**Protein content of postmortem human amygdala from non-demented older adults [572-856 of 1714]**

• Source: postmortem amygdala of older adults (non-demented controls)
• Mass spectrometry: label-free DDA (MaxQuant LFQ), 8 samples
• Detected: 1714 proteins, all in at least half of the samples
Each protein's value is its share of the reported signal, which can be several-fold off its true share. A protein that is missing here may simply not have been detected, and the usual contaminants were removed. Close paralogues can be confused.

{"Gene": "RAB1B/RAB1C", "Description": "Ras-related protein Rab-1B", "Share (%)": 0.029}
{"Gene": "CSNK2A1/CSNK2A3", "Description": "Casein kinase II subunit alpha", "Share (%)": 0.029}
{"Gene": "GSS", "Description": "Glutathione synthetase", "Share (%)": 0.029}
{"Gene": "FARSB", "Description": "Phenylalanine--tRNA ligase beta subunit", "Share (%)": 0.029}
{"Gene": "CYB5R3", "Description": "NADH-cytochrome b5 reductase 3", "Share (%)": 0.029}
{"Gene": "AHCY", "Description": "Adenosylhomocysteinase", "Share (%)": 0.029}
{"Gene": "LANCL2", "Description": "LanC-like protein 2", "Share (%)": 0.029}
{"Gene": "MARCKS", "Description": "Myristoylated alanine-rich C-kinase substrate", "Share (%)": 0.029}
{"Gene": "RAB11B/RAB11A", "Description": "Ras-related protein Rab-11B", "Share (%)": 0.029}
{"Gene": "NSFL1C", "Description": "NSFL1 cofactor p47", "Share (%)": 0.029}
{"Gene": "ERP29", "Description": "Endoplasmic reticulum resident protein 29", "Share (%)": 0.029}
{"Gene": "VAT1", "Description": "Synaptic vesicle membrane protein VAT-1 homolog", "Share (%)": 0.029}
{"Gene": "HNRNPA1/HNRNPA1L2/HNRNPA1L3", "Description": "Heterogeneous nuclear ribonucleoprotein A1", "Share (%)": 0.029}
{"Gene": "AKAP12", "Description": "A-kinase anchor protein 12", "Share (%)": 0.029}
{"Gene": "TAGLN2", "Description": "Transgelin-2", "Share (%)": 0.029}
{"Gene": "TF", "Description": "Serotransferrin", "Share (%)": 0.029}
{"Gene": "PRXL2B", "Description": "Prostamide/prostaglandin F synthase", "Share (%)": 0.029}
{"Gene": "NAP1L4", "Description": "Nucleosome assembly protein 1-like 4", "Share (%)": 0.028}
{"Gene": "TAGLN", "Description": "Transgelin", "Share (%)": 0.028}
{"Gene": "LSAMP", "Description": "Limbic system-associated membrane protein", "Share (%)": 0.028}
{"Gene": "PGRMC1", "Description": "Membrane-associated progesterone receptor component 1", "Share (%)": 0.028}
{"Gene": "PAFAH1B1", "Description": "Platelet-activating factor acetylhydrolase IB subunit beta", "Share (%)": 0.028}
{"Gene": "EPB41L2", "Description": "Band 4.1-like protein 2", "Share (%)": 0.028}
{"Gene": "NDUFS5", "Description": "NADH dehydrogenase [ubiquinone] iron-sulfur protein 5", "Share (%)": 0.028}
{"Gene": "SLC25A12", "Description": "Electrogenic aspartate/glutamate antiporter SLC25A12, mitochondrial", "Share (%)": 0.028}
{"Gene": "IGHA1", "Description": "Immunoglobulin heavy constant alpha 1", "Share (%)": 0.028}
{"Gene": "GSTM1", "Description": "Glutathione S-transferase Mu 1", "Share (%)": 0.028}
{"Gene": "IGHG2", "Description": "Immunoglobulin heavy constant gamma 2", "Share (%)": 0.028}
{"Gene": "EEF1B2", "Description": "Elongation factor 1-beta", "Share (%)": 0.027}
{"Gene": "VBP1", "Description": "Prefoldin subunit 3", "Share (%)": 0.027}
{"Gene": "AK3", "Description": "GTP:AMP phosphotransferase AK3, mitochondrial", "Share (%)": 0.027}
{"Gene": "SYN3", "Description": "Synapsin-3", "Share (%)": 0.027}
{"Gene": "GPD1L", "Description": "Glycerol-3-phosphate dehydrogenase 1-like protein", "Share (%)": 0.027}
{"Gene": "VTA1", "Description": "Vacuolar protein sorting-associated protein VTA1 homolog", "Share (%)": 0.027}
{"Gene": "PRKCB", "Description": "Protein kinase C beta type", "Share (%)": 0.027}
{"Gene": "DYNC1I1", "Description": "Cytoplasmic dynein 1 intermediate chain 1", "Share (%)": 0.027}
{"Gene": "CAPZA1", "Description": "F-actin-capping protein subunit alpha-1", "Share (%)": 0.027}
{"Gene": "H2AC6/H2AC25/H2AC4", "Description": "Histone H2A type 1-C", "Share (%)": 0.027}
{"Gene": "SSBP1", "Description": "Single-stranded DNA-binding protein, mitochondrial", "Share (%)": 0.027}
{"Gene": "SPTBN2", "Description": "Spectrin beta chain, non-erythrocytic 2", "Share (%)": 0.027}
{"Gene": "CNTNAP1", "Description": "Contactin-associated protein 1", "Share (%)": 0.027}
{"Gene": "CAPNS1", "Description": "Calpain small subunit 1", "Share (%)": 0.027}
{"Gene": "MPI", "Description": "Mannose-6-phosphate isomerase", "Share (%)": 0.027}
{"Gene": "MAPK3", "Description": "Mitogen-activated protein kinase 3", "Share (%)": 0.027}
{"Gene": "IGLC3/IGLC2/IGLC1/…", "Description": "Immunoglobulin lambda constant 3", "Share (%)": 0.027}
{"Gene": "PLCB1", "Description": "1-phosphatidylinositol 4,5-bisphosphate phosphodiesterase beta-1", "Share (%)": 0.027}
{"Gene": "DYNC1LI2", "Description": "Cytoplasmic dynein 1 light intermediate chain 2", "Share (%)": 0.027}
{"Gene": "SCCPDH", "Description": "Saccharopine dehydrogenase-like oxidoreductase", "Share (%)": 0.027}
{"Gene": "MYH9", "Description": "Myosin-9", "Share (%)": 0.027}
{"Gene": "NDUFS7", "Description": "NADH dehydrogenase [ubiquinone] iron-sulfur protein 7, mitochondrial", "Share (%)": 0.027}
{"Gene": "DCXR", "Description": "L-xylulose reductase", "Share (%)": 0.027}
{"Gene": "NAMPT", "Description": "Nicotinamide phosphoribosyltransferase", "Share (%)": 0.027}
{"Gene": "MYH10", "Description": "Myosin-10", "Share (%)": 0.027}
{"Gene": "ATP6V1F", "Description": "V-type proton ATPase subunit F", "Share (%)": 0.027}
{"Gene": "ABHD10", "Description": "Palmitoyl-protein thioesterase ABHD10, mitochondrial", "Share (%)": 0.026}
{"Gene": "OTUB1", "Description": "Ubiquitin thioesterase OTUB1", "Share (%)": 0.026}
{"Gene": "VGF", "Description": "Neurosecretory protein VGF", "Share (%)": 0.026}
{"Gene": "PSMA7", "Description": "Proteasome subunit alpha type-7", "Share (%)": 0.026}
{"Gene": "NDUFS6", "Description": "NADH dehydrogenase [ubiquinone] iron-sulfur protein 6, mitochondrial", "Share (%)": 0.026}
{"Gene": "ELOB", "Description": "Elongin-B", "Share (%)": 0.026}
{"Gene": "ABI2", "Description": "Abl interactor 2", "Share (%)": 0.026}
{"Gene": "CTBP1", "Description": "C-terminal-binding protein 1", "Share (%)": 0.026}
{"Gene": "SFPQ", "Description": "Splicing factor, proline- and glutamine-rich", "Share (%)": 0.026}
{"Gene": "CYC1", "Description": "Cytochrome c1, heme protein, mitochondrial", "Share (%)": 0.026}
{"Gene": "RAB1A", "Description": "Ras-related protein Rab-1A", "Share (%)": 0.026}
{"Gene": "IPO5", "Description": "Importin-5", "Share (%)": 0.026}
{"Gene": "NDUFA11", "Description": "NADH dehydrogenase [ubiquinone] 1 alpha subcomplex subunit 11", "Share (%)": 0.026}
{"Gene": "SLC4A4", "Description": "Electrogenic sodium bicarbonate cotransporter 1", "Share (%)": 0.026}
{"Gene": "PPP5C", "Description": "Serine/threonine-protein phosphatase 5", "Share (%)": 0.026}
{"Gene": "PSMB4", "Description": "Proteasome subunit beta type-4", "Share (%)": 0.026}
{"Gene": "PRKAR2A", "Description": "cAMP-dependent protein kinase type II-alpha regulatory subunit", "Share (%)": 0.026}
{"Gene": "SH3GL3", "Description": "Endophilin-A3", "Share (%)": 0.025}
{"Gene": "RAB14", "Description": "Ras-related protein Rab-14", "Share (%)": 0.025}
{"Gene": "CFL2", "Description": "Cofilin-2", "Share (%)": 0.025}
{"Gene": "AHSA1", "Description": "Activator of 90 kDa heat shock protein ATPase homolog 1", "Share (%)": 0.025}
{"Gene": "CLIC1", "Description": "Chloride intracellular channel protein 1", "Share (%)": 0.025}
{"Gene": "HADHB", "Description": "Trifunctional enzyme subunit beta, mitochondrial", "Share (%)": 0.025}
{"Gene": "PTGR1", "Description": "Prostaglandin reductase 1", "Share (%)": 0.025}
{"Gene": "UFM1", "Description": "Ubiquitin-fold modifier 1", "Share (%)": 0.025}
{"Gene": "PREPL", "Description": "Prolyl endopeptidase-like", "Share (%)": 0.025}
{"Gene": "NAGK", "Description": "N-acetyl-D-glucosamine kinase", "Share (%)": 0.025}
{"Gene": "PRRT2", "Description": "Proline-rich transmembrane protein 2", "Share (%)": 0.025}
{"Gene": "FAHD1", "Description": "Oxaloacetate tautomerase FAHD1, mitochondrial", "Share (%)": 0.025}
{"Gene": "TUBA8", "Description": "Tubulin alpha-8 chain", "Share (%)": 0.025}
{"Gene": "MGST3", "Description": "Glutathione S-transferase 3, mitochondrial", "Share (%)": 0.025}
{"Gene": "TLN2", "Description": "Talin-2", "Share (%)": 0.025}
{"Gene": "CD44", "Description": "CD44 antigen", "Share (%)": 0.025}
{"Gene": "PC", "Description": "Pyruvate carboxylase, mitochondrial", "Share (%)": 0.025}
{"Gene": "ISOC2", "Description": "Isochorismatase domain-containing protein 2", "Share (%)": 0.025}
{"Gene": "TOMM70", "Description": "Mitochondrial import receptor subunit TOM70", "Share (%)": 0.025}
{"Gene": "NAPG", "Description": "Gamma-soluble NSF attachment protein", "Share (%)": 0.025}
{"Gene": "IDH1", "Description": "Isocitrate dehydrogenase [NADP] cytoplasmic", "Share (%)": 0.025}
{"Gene": "HINT2", "Description": "Adenosine 5'-monophosphoramidase HINT2", "Share (%)": 0.025}
{"Gene": "PPIB", "Description": "Peptidyl-prolyl cis-trans isomerase B", "Share (%)": 0.025}
{"Gene": "VAPA", "Description": "Vesicle-associated membrane protein-associated protein A", "Share (%)": 0.025}
{"Gene": "ACP1", "Description": "Low molecular weight phosphotyrosine protein phosphatase", "Share (%)": 0.025}
{"Gene": "NAP1L1", "Description": "Nucleosome assembly protein 1-like 1", "Share (%)": 0.025}
{"Gene": "DDX1", "Description": "ATP-dependent RNA helicase DDX1", "Share (%)": 0.025}
{"Gene": "PRXL2A", "Description": "Peroxiredoxin-like 2A", "Share (%)": 0.024}
{"Gene": "OXR1", "Description": "Oxidation resistance protein 1", "Share (%)": 0.024}
{"Gene": "DLG4", "Description": "Disks large homolog 4", "Share (%)": 0.024}
{"Gene": "ECH1", "Description": "Delta(3,5)-Delta(2,4)-dienoyl-CoA isomerase, mitochondrial", "Share (%)": 0.024}
{"Gene": "RAB2A", "Description": "Ras-related protein Rab-2A", "Share (%)": 0.024}
{"Gene": "GSR", "Description": "Glutathione reductase, mitochondrial", "Share (%)": 0.024}
{"Gene": "RPLP0/RPLP0P6", "Description": "Large ribosomal subunit protein uL10", "Share (%)": 0.024}
{"Gene": "ATL1", "Description": "Atlastin-1", "Share (%)": 0.024}
{"Gene": "HNRNPD", "Description": "Heterogeneous nuclear ribonucleoprotein D0", "Share (%)": 0.024}
{"Gene": "ABI1", "Description": "Abl interactor 1", "Share (%)": 0.024}
{"Gene": "SLC44A1", "Description": "Choline transporter-like protein 1", "Share (%)": 0.024}
{"Gene": "FIS1", "Description": "Mitochondrial fission 1 protein", "Share (%)": 0.024}
{"Gene": "CTNNB1", "Description": "Catenin beta-1", "Share (%)": 0.024}
{"Gene": "AK5", "Description": "Adenylate kinase isoenzyme 5", "Share (%)": 0.024}
{"Gene": "DDB1", "Description": "DNA damage-binding protein 1", "Share (%)": 0.024}
{"Gene": "RTCB", "Description": "RNA-splicing ligase RtcB homolog", "Share (%)": 0.024}
{"Gene": "AK4", "Description": "Adenylate kinase 4, mitochondrial", "Share (%)": 0.024}
{"Gene": "PPA1", "Description": "Inorganic pyrophosphatase", "Share (%)": 0.024}
{"Gene": "TOM1", "Description": "Target of Myb1 membrane trafficking protein", "Share (%)": 0.024}
{"Gene": "LMNB2", "Description": "Lamin-B2", "Share (%)": 0.023}
{"Gene": "RPS7", "Description": "Small ribosomal subunit protein eS7", "Share (%)": 0.023}
{"Gene": "CPNE6", "Description": "Copine-6", "Share (%)": 0.023}
{"Gene": "GJA1", "Description": "Gap junction alpha-1 protein", "Share (%)": 0.023}
{"Gene": "FDPS", "Description": "Farnesyl pyrophosphate synthase", "Share (%)": 0.023}
{"Gene": "GPS1", "Description": "COP9 signalosome complex subunit 1", "Share (%)": 0.023}
{"Gene": "APMAP", "Description": "Adipocyte plasma membrane-associated protein", "Share (%)": 0.023}
{"Gene": "GPX1", "Description": "Glutathione peroxidase 1", "Share (%)": 0.023}
{"Gene": "RHOA", "Description": "Transforming protein RhoA", "Share (%)": 0.023}
{"Gene": "CRYZ", "Description": "Quinone oxidoreductase", "Share (%)": 0.023}
{"Gene": "DCTN1", "Description": "Dynactin subunit 1", "Share (%)": 0.023}
{"Gene": "PSMA6", "Description": "Proteasome subunit alpha type-6", "Share (%)": 0.023}
{"Gene": "ELOC", "Description": "Elongin-C", "Share (%)": 0.023}
{"Gene": "GNPDA1", "Description": "Glucosamine-6-phosphate deaminase 1", "Share (%)": 0.023}
{"Gene": "GNB4", "Description": "Guanine nucleotide-binding protein subunit beta-4", "Share (%)": 0.023}
{"Gene": "P4HB", "Description": "Protein disulfide-isomerase", "Share (%)": 0.023}
{"Gene": "RPH3A", "Description": "Rabphilin-3A", "Share (%)": 0.023}
{"Gene": "ARPC4", "Description": "Actin-related protein 2/3 complex subunit 4", "Share (%)": 0.023}
{"Gene": "KIAA0513", "Description": "Uncharacterized protein KIAA0513", "Share (%)": 0.023}
{"Gene": "PSMA3", "Description": "Proteasome subunit alpha type-3", "Share (%)": 0.023}
{"Gene": "ACLY", "Description": "ATP-citrate synthase", "Share (%)": 0.023}
{"Gene": "CORO1C", "Description": "Coronin-1C", "Share (%)": 0.023}
{"Gene": "PSMB5", "Description": "Proteasome subunit beta type-5", "Share (%)": 0.023}
{"Gene": "SGTB", "Description": "Small glutamine-rich tetratricopeptide repeat-containing protein beta", "Share (%)": 0.023}
{"Gene": "NDRG3", "Description": "Protein NDRG3", "Share (%)": 0.023}
{"Gene": "STX7", "Description": "Syntaxin-7", "Share (%)": 0.023}
{"Gene": "GLOD4", "Description": "Glyoxalase domain-containing protein 4", "Share (%)": 0.023}
{"Gene": "NCL", "Description": "Nucleolin", "Share (%)": 0.023}
{"Gene": "CDK5", "Description": "Cyclin-dependent kinase 5", "Share (%)": 0.022}
{"Gene": "MAT2A", "Description": "S-adenosylmethionine synthase isoform type-2", "Share (%)": 0.022}
{"Gene": "CORO2B", "Description": "Coronin-2B", "Share (%)": 0.022}
{"Gene": "CPE", "Description": "Carboxypeptidase E", "Share (%)": 0.022}
{"Gene": "NPTX1", "Description": "Neuronal pentraxin-1", "Share (%)": 0.022}
{"Gene": "ACTN4", "Description": "Alpha-actinin-4", "Share (%)": 0.022}
{"Gene": "DPP6", "Description": "A-type potassium channel modulatory protein DPP6", "Share (%)": 0.022}
{"Gene": "RPS20", "Description": "Small ribosomal subunit protein uS10", "Share (%)": 0.022}
{"Gene": "OGDH", "Description": "2-oxoglutarate dehydrogenase complex component E1", "Share (%)": 0.022}
{"Gene": "NCAM2", "Description": "Neural cell adhesion molecule 2", "Share (%)": 0.022}
{"Gene": "CDH13", "Description": "Cadherin-13", "Share (%)": 0.022}
{"Gene": "DNAJC5", "Description": "DnaJ homolog subfamily C member 5", "Share (%)": 0.022}
{"Gene": "AHCYL1", "Description": "S-adenosylhomocysteine hydrolase-like protein 1", "Share (%)": 0.022}
{"Gene": "ATP5MK", "Description": "ATP synthase F(0) complex subunit k, mitochondrial", "Share (%)": 0.022}
{"Gene": "PEPD", "Description": "Xaa-Pro dipeptidase", "Share (%)": 0.022}
{"Gene": "APOO", "Description": "MICOS complex subunit MIC26", "Share (%)": 0.022}
{"Gene": "PDCD5", "Description": "Programmed cell death protein 5", "Share (%)": 0.022}
{"Gene": "AQP4", "Description": "Aquaporin-4", "Share (%)": 0.022}
{"Gene": "KCNAB2", "Description": "Voltage-gated potassium channel subunit beta-2", "Share (%)": 0.022}
{"Gene": "PGLS", "Description": "6-phosphogluconolactonase", "Share (%)": 0.022}
{"Gene": "COPS2", "Description": "COP9 signalosome complex subunit 2", "Share (%)": 0.021}
{"Gene": "ARL3", "Description": "ADP-ribosylation factor-like protein 3", "Share (%)": 0.021}
{"Gene": "SEC14L2", "Description": "SEC14-like protein 2", "Share (%)": 0.021}
{"Gene": "NECAB2", "Description": "N-terminal EF-hand calcium-binding protein 2", "Share (%)": 0.021}
{"Gene": "ANXA2/ANXA2P2", "Description": "Annexin A2", "Share (%)": 0.021}
{"Gene": "DBT", "Description": "Lipoamide acyltransferase component of branched-chain alpha-keto acid dehydrogenase complex, mitochondrial", "Share (%)": 0.021}
{"Gene": "RAB5C", "Description": "Ras-related protein Rab-5C", "Share (%)": 0.021}
{"Gene": "HNRNPL", "Description": "Heterogeneous nuclear ribonucleoprotein L", "Share (%)": 0.021}
{"Gene": "PPP1CB", "Description": "Serine/threonine-protein phosphatase PP1-beta catalytic subunit", "Share (%)": 0.021}
{"Gene": "NARS1", "Description": "Asparagine--tRNA ligase, cytoplasmic", "Share (%)": 0.021}
{"Gene": "RAB5B", "Description": "Ras-related protein Rab-5B", "Share (%)": 0.021}
{"Gene": "PSMD11", "Description": "26S proteasome non-ATPase regulatory subunit 11", "Share (%)": 0.021}
{"Gene": "PSMC3", "Description": "26S proteasome regulatory subunit 6A", "Share (%)": 0.021}
{"Gene": "SRSF3", "Description": "Serine/arginine-rich splicing factor 3", "Share (%)": 0.021}
{"Gene": "RPS17", "Description": "Small ribosomal subunit protein eS17", "Share (%)": 0.021}
{"Gene": "PLPBP", "Description": "Pyridoxal phosphate homeostasis protein", "Share (%)": 0.021}
{"Gene": "DUSP3", "Description": "Dual specificity protein phosphatase 3", "Share (%)": 0.021}
{"Gene": "BSN", "Description": "Protein bassoon", "Share (%)": 0.021}
{"Gene": "COPS4", "Description": "COP9 signalosome complex subunit 4", "Share (%)": 0.021}
{"Gene": "NDUFAB1", "Description": "Acyl carrier protein, mitochondrial", "Share (%)": 0.021}
{"Gene": "RANBP1", "Description": "Ran-specific GTPase-activating protein", "Share (%)": 0.021}
{"Gene": "HSDL2", "Description": "Hydroxysteroid dehydrogenase-like protein 2", "Share (%)": 0.021}
{"Gene": "ATP2B1", "Description": "Plasma membrane calcium-transporting ATPase 1", "Share (%)": 0.021}
{"Gene": "DMXL2", "Description": "DmX-like protein 2", "Share (%)": 0.021}
{"Gene": "PSMC6", "Description": "26S proteasome regulatory subunit 10B", "Share (%)": 0.021}
{"Gene": "STOML2", "Description": "Stomatin-like protein 2, mitochondrial", "Share (%)": 0.021}
{"Gene": "BLVRB", "Description": "Flavin reductase (NADPH)", "Share (%)": 0.021}
{"Gene": "NRBP1", "Description": "Nuclear receptor-binding protein", "Share (%)": 0.02}
{"Gene": "CTSB", "Description": "Cathepsin B", "Share (%)": 0.02}
{"Gene": "CIRBP", "Description": "Cold-inducible RNA-binding protein", "Share (%)": 0.02}
{"Gene": "NIT2", "Description": "Omega-amidase NIT2", "Share (%)": 0.02}
{"Gene": "LAP3", "Description": "Cytosol aminopeptidase", "Share (%)": 0.02}
{"Gene": "GNG7", "Description": "Guanine nucleotide-binding protein G(I)/G(S)/G(O) subunit gamma-7", "Share (%)": 0.02}
{"Gene": "GNAZ", "Description": "Guanine nucleotide-binding protein G(z) subunit alpha", "Share (%)": 0.02}
{"Gene": "PIP4K2C", "Description": "Phosphatidylinositol 5-phosphate 4-kinase type-2 gamma", "Share (%)": 0.02}
{"Gene": "RACK1", "Description": "Small ribosomal subunit protein RACK1", "Share (%)": 0.02}
{"Gene": "PEF1", "Description": "Peflin", "Share (%)": 0.02}
{"Gene": "TIMM13", "Description": "Mitochondrial import inner membrane translocase subunit Tim13", "Share (%)": 0.02}
{"Gene": "NDUFS2", "Description": "NADH dehydrogenase [ubiquinone] iron-sulfur protein 2, mitochondrial", "Share (%)": 0.02}
{"Gene": "RCN2", "Description": "Reticulocalbin-2", "Share (%)": 0.02}
{"Gene": "PRKACB", "Description": "cAMP-dependent protein kinase catalytic subunit beta", "Share (%)": 0.02}
{"Gene": "PSMB1", "Description": "Proteasome subunit beta type-1", "Share (%)": 0.02}
{"Gene": "VPS29", "Description": "Vacuolar protein sorting-associated protein 29", "Share (%)": 0.02}
{"Gene": "ATIC", "Description": "Bifunctional purine biosynthesis protein ATIC", "Share (%)": 0.02}
{"Gene": "CACNA2D1", "Description": "Voltage-dependent calcium channel subunit alpha-2/delta-1", "Share (%)": 0.02}
{"Gene": "CADM1", "Description": "Cell adhesion molecule 1", "Share (%)": 0.02}
{"Gene": "HIBCH", "Description": "3-hydroxyisobutyryl-CoA hydrolase, mitochondrial", "Share (%)": 0.02}
{"Gene": "DARS1", "Description": "Aspartate--tRNA ligase, cytoplasmic", "Share (%)": 0.019}
{"Gene": "STX12", "Description": "Syntaxin-12", "Share (%)": 0.019}
{"Gene": "ARPC5", "Description": "Actin-related protein 2/3 complex subunit 5", "Share (%)": 0.019}
{"Gene": "NDUFB5", "Description": "NADH dehydrogenase [ubiquinone] 1 beta subcomplex subunit 5, mitochondrial", "Share (%)": 0.019}
{"Gene": "MTCH2", "Description": "Mitochondrial carrier homolog 2", "Share (%)": 0.019}
{"Gene": "NADK2", "Description": "NAD kinase 2, mitochondrial", "Share (%)": 0.019}
{"Gene": "A2M", "Description": "Alpha-2-macroglobulin", "Share (%)": 0.019}
{"Gene": "CAPN1", "Description": "Calpain-1 catalytic subunit", "Share (%)": 0.019}
{"Gene": "UBE2M", "Description": "NEDD8-conjugating enzyme Ubc12", "Share (%)": 0.019}
{"Gene": "ASRGL1", "Description": "Isoaspartyl peptidase/L-asparaginase", "Share (%)": 0.019}
{"Gene": "ADH5", "Description": "Alcohol dehydrogenase class-3", "Share (%)": 0.019}
{"Gene": "ARL6IP5", "Description": "PRA1 family protein 3", "Share (%)": 0.019}
{"Gene": "ANXA7", "Description": "Annexin A7", "Share (%)": 0.019}
{"Gene": "PHF24", "Description": "PHD finger protein 24", "Share (%)": 0.019}
{"Gene": "KIF2A", "Description": "Kinesin-like protein KIF2A", "Share (%)": 0.019}
{"Gene": "SCG3", "Description": "Secretogranin-3", "Share (%)": 0.019}
{"Gene": "LAMP2", "Description": "Lysosome-associated membrane glycoprotein 2", "Share (%)": 0.019}
{"Gene": "GPD1", "Description": "Glycerol-3-phosphate dehydrogenase [NAD(+)], cytoplasmic", "Share (%)": 0.019}
{"Gene": "H2AX/H2AC1/H2AC21", "Description": "Histone H2AX", "Share (%)": 0.019}
{"Gene": "PFDN2", "Description": "Prefoldin subunit 2", "Share (%)": 0.019}
{"Gene": "SGIP1", "Description": "SH3-containing GRB2-like protein 3-interacting protein 1", "Share (%)": 0.019}
{"Gene": "PSMD2", "Description": "26S proteasome non-ATPase regulatory subunit 2", "Share (%)": 0.019}
{"Gene": "ALDH1A1", "Description": "Aldehyde dehydrogenase 1A1", "Share (%)": 0.019}
{"Gene": "GABARAPL2", "Description": "Gamma-aminobutyric acid receptor-associated protein-like 2", "Share (%)": 0.018}
{"Gene": "PIP4K2B", "Description": "Phosphatidylinositol 5-phosphate 4-kinase type-2 beta", "Share (%)": 0.018}
{"Gene": "S100A13", "Description": "Protein S100-A13", "Share (%)": 0.018}
{"Gene": "PPIF", "Description": "Peptidyl-prolyl cis-trans isomerase F, mitochondrial", "Share (%)": 0.018}
{"Gene": "MTHFD1", "Description": "C-1-tetrahydrofolate synthase, cytoplasmic", "Share (%)": 0.018}
{"Gene": "MAPRE1", "Description": "Microtubule-associated protein RP/EB family member 1", "Share (%)": 0.018}
{"Gene": "PCBD1", "Description": "Pterin-4-alpha-carbinolamine dehydratase", "Share (%)": 0.018}
{"Gene": "SYNPR", "Description": "Synaptoporin", "Share (%)": 0.018}
{"Gene": "SLC12A5", "Description": "Solute carrier family 12 member 5", "Share (%)": 0.018}
{"Gene": "ACTR3B", "Description": "Actin-related protein 3B", "Share (%)": 0.018}
{"Gene": "PA2G4", "Description": "Proliferation-associated protein 2G4", "Share (%)": 0.018}
{"Gene": "ARRB1", "Description": "Beta-arrestin-1", "Share (%)": 0.018}
{"Gene": "APRT", "Description": "Adenine phosphoribosyltransferase", "Share (%)": 0.018}
{"Gene": "EIF4A1", "Description": "Eukaryotic initiation factor 4A-I", "Share (%)": 0.018}
{"Gene": "DDX39B", "Description": "Spliceosome RNA helicase DDX39B", "Share (%)": 0.018}
{"Gene": "PRKCSH", "Description": "Glucosidase 2 subunit beta", "Share (%)": 0.018}
{"Gene": "RAP2A", "Description": "Ras-related protein Rap-2a", "Share (%)": 0.018}
{"Gene": "BLVRA", "Description": "Biliverdin reductase A", "Share (%)": 0.018}
{"Gene": "FABP7", "Description": "Fatty acid-binding protein, brain", "Share (%)": 0.018}
{"Gene": "PSMD1", "Description": "26S proteasome non-ATPase regulatory subunit 1", "Share (%)": 0.018}
{"Gene": "NECAP1", "Description": "Adaptin ear-binding coat-associated protein 1", "Share (%)": 0.018}
{"Gene": "EPHX1", "Description": "Epoxide hydrolase 1", "Share (%)": 0.018}
{"Gene": "FN3KRP", "Description": "Ketosamine-3-kinase", "Share (%)": 0.018}
{"Gene": "PRELP", "Description": "Prolargin", "Share (%)": 0.018}
{"Gene": "RPS12", "Description": "Small ribosomal subunit protein eS12", "Share (%)": 0.018}
{"Gene": "MAOA", "Description": "Amine oxidase [flavin-containing] A", "Share (%)": 0.017}
{"Gene": "GLRX", "Description": "Glutaredoxin-1", "Share (%)": 0.017}
{"Gene": "CAMK1D", "Description": "Calcium/calmodulin-dependent protein kinase type 1D", "Share (%)": 0.017}
{"Gene": "PSMD3", "Description": "26S proteasome non-ATPase regulatory subunit 3", "Share (%)": 0.017}
{"Gene": "DNAJA1", "Description": "DnaJ homolog subfamily A member 1", "Share (%)": 0.017}
{"Gene": "PDIA6", "Description": "Protein disulfide-isomerase A6", "Share (%)": 0.017}
{"Gene": "PFN2", "Description": "Profilin-2", "Share (%)": 0.017}
{"Gene": "ME1", "Description": "NADP-dependent malic enzyme", "Share (%)": 0.017}
{"Gene": "UBA52/RPS27A/UBB/…", "Description": "Ubiquitin-ribosomal protein eL40 fusion protein", "Share (%)": 0.017}
{"Gene": "RPS3", "Description": "Small ribosomal subunit protein uS3", "Share (%)": 0.017}
{"Gene": "CANX", "Description": "Calnexin", "Share (%)": 0.017}
{"Gene": "SLC1A4", "Description": "Neutral amino acid transporter A", "Share (%)": 0.017}
{"Gene": "CYFIP2", "Description": "Cytoplasmic FMR1-interacting protein 2", "Share (%)": 0.017}
{"Gene": "HEPACAM", "Description": "Hepatic and glial cell adhesion molecule", "Share (%)": 0.017}
{"Gene": "COL1A1", "Description": "Collagen alpha-1(I) chain", "Share (%)": 0.017}
{"Gene": "HAPLN1", "Description": "Hyaluronan and proteoglycan link protein 1", "Share (%)": 0.017}
{"Gene": "PPME1", "Description": "Protein phosphatase methylesterase 1", "Share (%)": 0.017}
{"Gene": "SDR39U1", "Description": "Epimerase family protein SDR39U1", "Share (%)": 0.017}
{"Gene": "CRAT", "Description": "Carnitine O-acetyltransferase", "Share (%)": 0.017}
{"Gene": "ALCAM", "Description": "CD166 antigen", "Share (%)": 0.017}
{"Gene": "RAB3C", "Description": "Ras-related protein Rab-3C", "Share (%)": 0.017}
{"Gene": "SNAP25", "Description": "Synaptosomal-associated protein 25", "Share (%)": 0.017}
{"Gene": "HINT3", "Description": "Adenosine 5'-monophosphoramidase HINT3", "Share (%)": 0.017}
{"Gene": "GNL1", "Description": "Guanine nucleotide-binding protein-like 1", "Share (%)": 0.017}
{"Gene": "SLC6A17", "Description": "Sodium-dependent neutral amino acid transporter SLC6A17", "Share (%)": 0.017}